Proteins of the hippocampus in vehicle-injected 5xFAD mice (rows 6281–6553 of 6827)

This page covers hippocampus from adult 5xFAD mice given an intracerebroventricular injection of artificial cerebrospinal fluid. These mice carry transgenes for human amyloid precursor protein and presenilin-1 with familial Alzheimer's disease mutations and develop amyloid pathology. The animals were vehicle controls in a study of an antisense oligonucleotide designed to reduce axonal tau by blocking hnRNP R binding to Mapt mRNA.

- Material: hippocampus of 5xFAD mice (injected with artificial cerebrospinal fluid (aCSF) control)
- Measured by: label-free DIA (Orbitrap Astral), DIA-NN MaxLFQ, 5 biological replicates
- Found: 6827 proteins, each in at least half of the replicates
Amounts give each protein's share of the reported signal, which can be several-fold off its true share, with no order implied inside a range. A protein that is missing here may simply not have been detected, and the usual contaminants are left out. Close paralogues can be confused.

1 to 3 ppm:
RIKEN cDNA 1500011B03 gene (1500011B03Rik); ATP-binding cassette sub-family G member 1 (Abcg1); Actin-binding LIM protein 1 (Ablim1); Activin receptor type-2A (Acvr2a); Adiponectin (Adipoq); Adipocyte enhancer-binding protein 1 (Aebp1); Actin filament-associated protein 1-like 2 (Afap1l2); Aftiphilin (Aftph); Agouti-related protein (Agrp); S-adenosylmethionine decarboxylase proenzyme 2 (Amd2/Amd1); ADP-ribosylation factor-related protein 1 (Arfrp1); Rho GTPase-activating protein 30 (Arhgap30); 60 kDa lysophospholipase (Aspg); Ubiquitin-like protein ATG12 (Atg12); Autophagy-related protein 16-1 (Atg16l1); Polyamine-transporting ATPase 13A2 (Atp13a2); Beta-1,3-glucosyltransferase (B3glct); Breast cancer anti-estrogen resistance protein 3 homolog (Bcar3); BEN domain-containing protein 6 (Bend6); Complement C2 (C2); Voltage-dependent P/Q-type calcium channel subunit alpha-1A (Cacna1a); Voltage-dependent N-type calcium channel subunit alpha-1B (Cacna1b); Voltage-dependent L-type calcium channel subunit beta-4 (Cacnb4); Calpain-7 (Capn7); Caskin-2 (Caskin2).
Coiled-coil and C2 domain-containing protein 1B (Cc2d1b); Coiled-coil domain-containing protein 141 (Ccdc141); Coiled-coil domain-containing protein 50 (Ccdc50); Coiled-coil domain-containing protein 9 (Ccdc9); Cyclin-dependent kinase 2 (Cdk2); Cilia- and flagella-associated protein 74 (Cfap74); Cilia- and flagella-associated protein 90 (Cfap90); Complement factor I (Cfi); Small ribosomal subunit protein mS37 (Chchd1); Carbohydrate sulfotransferase 10 (Chst10); C-type lectin domain family 2 member D (Clec2d); Tetranectin (Clec3b); Cleavage and polyadenylation specificity factor subunit 6 (Cpsf6); CREB-regulated transcription coactivator 2 (Crtc2); Beta-gamma crystallin domain containing 3 (Crybg3); Casein kinase II subunit beta (Csnk2b); Cysteine and glycine-rich protein 2 (Csrp2); DDB1- and CUL4-associated factor 6 (Dcaf6); Doublecortin domain-containing protein 2 (Dcdc2); DENN domain-containing protein 4B (Dennd4b); DENN domain-containing protein 4C (Dennd4c); DEP domain-containing mTOR-interacting protein (Deptor); Diacylglycerol kinase theta (Dgkq); Diacylglycerol kinase zeta (Dgkz); Dynein axonemal heavy chain 5 (Dnah5).
DnaJ homolog subfamily A member 2 (Dnaja2); DnaJ homolog subfamily C member 28 (Dnajc28); DnaJ homolog subfamily C member 3 (Dnajc3); Dedicator of cytokinesis protein 3 (Dock3); Docking protein 1 (Dok1); D(1A) dopamine receptor (Drd1); tRNA-dihydrouridine(47) synthase [NAD(P)(+)]-like (Dus3l); Eukaryotic translation initiation factor 3 subunit D (Eif3d); Eukaryotic translation initiation factor 3 subunit I (Eif3i); EMILIN-1 (Emilin1); Uridylate-specific endoribonuclease (Endou); DNA excision repair protein ERCC-1 (Ercc1); Exonuclease 3'-5' domain-containing protein 2 (Exd2); Protein FAM13C (Fam13c); Protein FAM185A (Fam185a); Uncharacterized protein FAM241A (Fam241a); Protein FAM3A (Fam3a); F-box only protein 44 (Fbxo44); Fasciculation and elongation protein zeta-1 (Fez1); Fasciculation and elongation protein zeta-2 (Fez2); Acidic fibroblast growth factor intracellular-binding protein (Fibp); Formin-like protein 3 (Fmnl3); Retrovirus-related Env polyprotein from Fv-4 locus (Fv4); Polypeptide N-acetylgalactosaminyltransferase 13 (Galnt13); Polypeptide N-acetylgalactosaminyltransferase 6 (Galnt6).
Transcriptional repressor p66 alpha (Gatad2a); Glucose-induced degradation protein 4 homolog (Gid4); Glucagon-like peptide 1 receptor (Glp1r); Glutaredoxin-2, mitochondrial (Glrx2); UMAP1-MVP12 associated (UMA) domain containing 1 (Gm45062); Golgin subfamily A member 5 (Golga5); GPN-loop GTPase 3 (Gpn3); G-protein coupled receptor 26 (Gpr26); G-protein coupled receptor 84 (Gpr84); Probable glutathione peroxidase 8 (Gpx8); Protein Aster-A (Gramd1a); GRAM domain-containing protein 4 (Gramd4); Glutamate receptor ionotropic, delta-2 (Grid2); Glutamate receptor ionotropic, NMDA 2A (Grin2a); General transcription factor IIF subunit 1 (Gtf2f1); Class II histocompatibility antigen, M beta 1 chain (H2-DMb1); H-2 class I histocompatibility antigen, Q7 alpha chain (H2-Q7); Hydroxycarboxylic acid receptor 2 (Hcar2); Host cell factor 2 (Hcfc2); E3 ubiquitin-protein ligase HECW2 (Hecw2); High mobility group nucleosome-binding domain-containing protein 3 (Hmgn3); 15-hydroxyprostaglandin dehydrogenase [NAD(+)] (Hpgd); Heparanase (Hpse); Heparan-sulfate 6-O-sulfotransferase 3 (Hs6st3); Heat shock 70 kDa protein 1-like (Hspa1l).
Interferon-activable protein 205-A (Ifi205a); Interferon-induced 35 kDa protein homolog (Ifi35); Immunoglobulin kappa variable 4-55 (Igkv4-55); Scaffold protein ILK (Ilk); Inosine-5'-monophosphate dehydrogenase 2 (Impdh2); INO80 complex subunit C (Ino80c); Integrator complex subunit 8 (Ints8); Interleukin-1 receptor-associated kinase 1 (Irak1); Insulin receptor substrate 2 (Irs2); Protein IWS1 homolog (Iws1); Kelch repeat and BTB domain-containing protein 3 (Kbtbd3); Voltage-gated potassium channel subunit beta-1 (Kcnab1); Potassium channel subfamily K member 4 (Kcnk4); Lysine-specific demethylase 5C (Kdm5c); Lysine-specific demethylase 6A (Kdm6a); Protein KHNYN (Khnyn); Kinase suppressor of Ras 2 (Ksr2); Laminin subunit beta-2 (Lamb2); Low density lipoprotein receptor adapter protein 1 (Ldlrap1); DNA ligase 1 (Lig1); Prelamin-A/C (Lmna); Leiomodin-1 (Lmod1); Phosphatidate phosphatase LPIN2 (Lpin2); Leucine-rich repeat and calponin homology domain-containing protein 1 (Lrch1); Leucine-rich melanocyte differentiation-associated protein (Lrmda).
Leucine-rich repeat flightless-interacting protein 2 (Lrrfip2); Leucine-rich repeat transmembrane neuronal protein 4 (Lrrtm4); Lysosomal-trafficking regulator (Lyst); Transcription factor MafG (Mafg); Alpha-mannosidase 2 (Man2a1); Alpha-mannosidase 2C1 (Man2c1); Mitogen-activated protein kinase kinase kinase 2 (Map3k2); Mitogen-activated protein kinase kinase kinase 5 (Map3k5); Mitogen-activated protein kinase kinase kinase kinase 3 (Map4k3); 7SK snRNA methylphosphate capping enzyme (Mepce); Hepatocyte growth factor receptor (Met); Alpha-1,3-mannosyl-glycoprotein 2-beta-N-acetylglucosaminyltransferase (Mgat1); MICAL-like protein 2 (Micall2); Calcium uptake protein 2, mitochondrial (Micu2); Myeloid cell nuclear differentiation antigen-like protein (Mndal); MOB kinase activator 3B (Mob3b); Molybdenum cofactor sulfurase (Mocos); Large ribosomal subunit protein uL23m (Mrpl23); Large ribosomal subunit protein mL38 (Mrpl38); Phosphatidylinositol-3-phosphate phosphatase MTMR7 (Mtmr7); Myotubularin-related protein 9 (Mtmr9); 5-taurinomethyluridine-[tRNA] synthase subunit MTO1, mitochondrial (Mto1); Microtubule-associated tumor suppressor candidate 2 homolog (Mtus2); Unconventional myosin-Ic (Myo1c); Nucleus accumbens-associated protein 2 (Nacc2).
N-acetylglucosamine-1-phosphodiester alpha-N-acetylglucosaminidase (Nagpa); Neutrophil cytosol factor 4 (Ncf4); Nck-associated protein 5-like (Nckap5l); Protein NEDD1 (Nedd1); Neuromedin-B receptor (Nmbr); COUP transcription factor 2 (Nr2f2); m7GpppN-mRNA hydrolase NUDT17 (Nudt17); Uridine diphosphate glucose pyrophosphatase NUDT22 (Nudt22); Out at first protein homolog (Oaf); 2'-5'-oligoadenylate synthase 3 (Oas3); 2-oxoglutarate and iron-dependent oxygenase domain-containing protein 3 (Ogfod3); OTU domain-containing protein 5 (Otud5); Platelet-activating factor acetylhydrolase 2, cytoplasmic (Pafah2); Serine/threonine-protein kinase PAK 4 (Pak4); Bifunctional 3'-phosphoadenosine 5'-phosphosulfate synthase 1 (Papss1); Protocadherin gamma A11 (Pcdhga11); Protocadherin gamma B6 (Pcdhgb6); Pericentriolar material 1 protein (Pcm1); Phosducin-like protein (Pdcl); PDZ and LIM domain protein 3 (Pdlim3); Peroxisome assembly protein 12 (Pex12); Pleckstrin homology-like domain family B member 1 (Phldb1); Phosphatidylinositol 4,5-bisphosphate 3-kinase catalytic subunit beta isoform (Pik3cb); Phosphatidylinositol 3-kinase regulatory subunit alpha (Pik3r1); Pleckstrin homology domain-containing family G member 5 (Plekhg5).
Pleckstrin homology domain-containing family M member 2 (Plekhm2); Protein O-glucosyltransferase 2 (Poglut2); Papillary Renal Cell carcinoma (Translocation-associated) (Prcc); PRELI domain-containing protein 1, mitochondrial (Prelid1); Protein kinase C zeta type (Prkcz); Prolyl-tRNA synthetase associated domain-containing protein 1 (Prorsd1); Proline and serine-rich protein 1 (Proser1); tRNA pseudouridine synthase Pus10 (Pus10); tRNA pseudouridine synthase-like 1 (Pusl1); Pygopus 2 (Pygo2); Ras-specific guanine nucleotide-releasing factor RalGPS2 (Ralgps2); Rap guanine nucleotide exchange factor 4 (Rapgef4); RCC1 and BTB domain-containing protein 1 (Rcbtb1); Receptor-interacting serine/threonine-protein kinase 1 (Ripk1); Regulator of MON1-CCZ1 complex (Rmc1); Ribonuclease 4 (Rnase4); E3 ubiquitin-protein ligase RING2 (Rnf2); E3 ubiquitin-protein ligase Rnf220 (Rnf220); RING-box protein 2 (Rnf7); Nuclear receptor ROR-alpha (Rora); X-linked retinitis pigmentosa GTPase regulator (Rpgr); Large ribosomal subunit protein uL13 (Rpl13a); Receptor-transporting protein 4 (Rtp4); RUN domain-containing protein 3B (Rundc3b); Retinoic acid receptor RXR-alpha (Rxra).
Protein S100-A8 (S100a8); Sphingosine 1-phosphate receptor 3 (S1pr3); Sarcosine dehydrogenase, mitochondrial (Sardh); Splicing factor, arginine/serine-rich 19 (Scaf1); Sterol regulatory element-binding protein cleavage-activating protein (Scap); Sodium channel protein type 3 subunit alpha (Scn3a); Sodium channel protein type 7 subunit alpha (Scn7a); Protein-associating with the carboxyl-terminal domain of ezrin (Scyl3); Syndecan-4 (Sdc4); Stromal cell-derived factor 2-like protein 1 (Sdf2l1); Protein sidekick-1 (Sdk1); Protein transport protein Sec23B (Sec23b); Protein Z-dependent protease inhibitor (Serpina10); Vesicle transport protein SFT2C (Sft2d3); SH2 domain-containing adapter protein B (Shb); Solute carrier family 12 member 6 (Slc12a6); Solute carrier family 22 member 6 (Slc22a6); Mitoferrin-2 (Slc25a28); Solute carrier family 25 member 36 (Slc25a36); Solute carrier family 2, facilitated glucose transporter member 4 (Slc2a4); Glucose-6-phosphate exchanger SLC37A2 (Slc37a2); Slit homolog 1 protein (Slit1); SNW domain-containing protein 1 (Snw1); Vinexin (Sorbs3); Ankyrin repeat domain-containing protein SOWAHA (Sowaha).
Transcription factor SOX-5 (Sox5); Spermatogenesis-associated protein 13 (Spata13); Kunitz-type protease inhibitor 1 (Spint1); Testican-2 (Spock2); Microtubule nucleation factor SSNA1 (Ssna1); Somatostatin receptor type 2 (Sstr2); CMP-N-acetylneuraminate-beta-galactosamide-alpha-2,3-sialyltransferase 1 (St3gal1); Supervillin (Svil); Synapse differentiation-inducing gene protein 1 (Syndig1); Synaptotagmin-6 (Syt6); Transcription initiation factor TFIID subunit 11 (Taf11); RISC-loading complex subunit TARBP2 (Tarbp2); Transcription factor 4 (Tcf4); AP-4 complex accessory subunit Tepsin (Tepsin); Telomeric repeat-binding factor 2 (Terf2); U6 snRNA (guanine-N(2))-methyltransferase THUMPD2 (Thumpd2); Toll-like receptor 13 (Tlr13); Toll-like receptor 7 (Tlr7); Transmembrane and coiled-coil domain-containing protein 3 (Tmco3); Tomoregulin-1 (Tmeff1); Transmembrane protein 275 (Tmem275); Transmembrane protein 8B (Tmem8b); Proton-transporting V-type ATPase complex assembly regulator TMEM9 (Tmem9); Traf2 and NCK-interacting protein kinase (Tnik); Tropomyosin beta chain (Tpm2).
EKC/KEOPS complex subunit Tprkb (Tprkb); Trafficking protein particle complex subunit 10 (Trappc10); Trafficking protein particle complex 8 (Trappc8); E3 ubiquitin-protein ligase TRIM13 (Trim13); E3 ubiquitin-protein ligase TRIM9 (Trim9); tRNA (guanine(26)-N(2))-dimethyltransferase (Trmt1); Short transient receptor potential channel 6 (Trpc6); U5 small nuclear ribonucleoprotein TSSC4 (Tssc4); Terminal uridylyltransferase 4 (Tut4); Alpha-taxilin (Txlna); U3 small nucleolar RNA-associated protein 6 homolog (Utp6); UDP-glucuronic acid decarboxylase 1 (Uxs1); Vacuolar protein sorting-associated protein 18 homolog (Vps18); Vacuolar protein sorting-associated protein 54 (Vps54); Serine/threonine-protein kinase VRK3 (Vrk3); WW domain-containing adapter protein with coiled-coil (Wac); WD repeat-containing protein 41 (Wdr41); Zinc finger CCCH domain-containing protein 4 (Zc3h4); Zinc finger FYVE domain-containing protein 26 (Zfyve26); Protrudin (Zfyve27); Zinc finger MYM-type protein 2 (Zmym2); Zinc finger protein 385B (Znf385b); Zinc finger protein 609 (Znf609).